## Glycerol dehydrogenase (gldA) in Escherichia coli

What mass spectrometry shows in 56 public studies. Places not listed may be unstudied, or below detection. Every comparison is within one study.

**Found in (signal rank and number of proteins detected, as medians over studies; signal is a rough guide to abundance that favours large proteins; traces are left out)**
cultured cells (Escherichia coli with Eggerthella lenta); no. 260 of 1300 (1 study)
cultured cells (Escherichia coli with Escherichia phage hildybeyeler); no. 360 of 2400 (1 study)
biofilm; no. 500 of 2100 (2 studies, 400 to 590)
adhered cells; no. 350 of 1000 (1 study)
cultured cells; no. 610 of 1900 (45 studies, middle half 340 to 880)
cultured cells (Escherichia coli with Escherichia virus T7); no. 1400 of 2700 (1 study)
cultured cells (Escherichia coli with Piromyces finnis); no. 1100 of 1600 (1 study)
SNU-C5 cells (Homo sapiens with Escherichia coli); no. 5300 of 9100 (1 study)

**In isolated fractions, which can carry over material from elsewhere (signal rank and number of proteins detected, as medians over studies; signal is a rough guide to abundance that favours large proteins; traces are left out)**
cultured cells, soluble high molecular weight fraction; no. 280 of 1800 (1 study)

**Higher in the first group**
periplasmic hGH production (DsbA signal peptide) vs empty vector — Escherichia coli W3110 Δrha cells carrying a rhamnose-inducible expression vector, grown in LB — 1.6x (n=3)
periplasmic hGH production (PhoA signal peptide) vs empty vector — Escherichia coli W3110 Δrha cells carrying a rhamnose-inducible expression vector, grown in LB — 2x (n=3)
early stationary phase vs exponential phase — Escherichia coli K-12 DH5α cells grown in M9LB medium — 3x (n=3)
tolC ybjP double deletion vs wild type, exponential phase — Escherichia coli BW25113 cells grown in Mueller Hinton broth, exponential phase — 2x (n=3)
0.05 mM IPTG vs no IPTG, phaB plasmid — engineered E. coli strain MX203 cultures — 4.2x (n=3)
0.5 mM IPTG vs no IPTG, phaB plasmid — engineered E. coli strain MX203 cultures — 6x (n=3)
EPEC-1 infection (2 h) vs uninfected — human SNU-C5 colorectal cancer cells — 15x (n=2)
EPEC-2 infection (2 h) vs uninfected — human SNU-C5 colorectal cancer cells — 14x (n=2)
EPEC-1 TirAA infection (2 h) vs uninfected — human SNU-C5 colorectal cancer cells — 18x (n=2)

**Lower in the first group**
CP4-57 prophage deletion vs wild type, both with pMW118 vector — Escherichia coli BW25113 cultures carrying the pMW118 vector — 2.3x (n=3)
aerobic vs anaerobic growth, wild type — Escherichia coli K-12 MG1655 cells grown in MOPS glucose minimal medium — 11x (n=3)
90 min outgrowth vs stationary phase (0 min) — Escherichia coli K-12 cells growing in LB — 3.4x (n=2)
sdsR deletion vs wild type — Escherichia coli K-12 MG1655 cells grown in Gutnick minimal medium and nitrogen-starved for 24 h — 1.4x (n=3)
nitroxoline-resistant mutant M10 vs wild type — Escherichia coli ATCC 25922 grown to early stationary phase in Mueller-Hinton broth — 3.7x (n=4)
5x rnpA49 amplification vs rnpA49 parent, both at 40 C — Escherichia coli K-12 MG1655 cultures — 1.4x (n=2)
mnmA deletion vs wild type — Escherichia coli BW25113 cells grown anaerobically in LB with nitrate — 1.6x (n=3)
2,2'-dipyridyl (iron chelation) vs no chelator, in tusA deletion — Escherichia coli BW25113 cells grown anaerobically in LB with nitrate — 2.2x (n=3)
glucose plus casamino acids vs glucose only, strain LY177 — Escherichia coli cells grown in M9 minimal medium — 1.5x (n=3)

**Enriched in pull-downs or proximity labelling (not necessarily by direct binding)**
Ap3A photoaffinity probe with UV vs beads only — streptavidin pull-downs from wild-type Escherichia coli cell lysate — quantified only in Ap3A probe (n=3)
Ap3A photoaffinity probe vs control compound con-1 — streptavidin pull-downs from wild-type Escherichia coli cell lysate — quantified only in Ap3A probe (n=3)
phosphohistidine analog probe pull-down vs methyl control probe pull-down — photoaffinity probe streptavidin pull-downs from Escherichia coli K-12 lysate — 3.8x (n=3)

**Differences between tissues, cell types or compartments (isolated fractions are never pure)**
outer membrane vesicles vs parent whole bacteria — Escherichia coli cultured cells — 31x lower (n=3)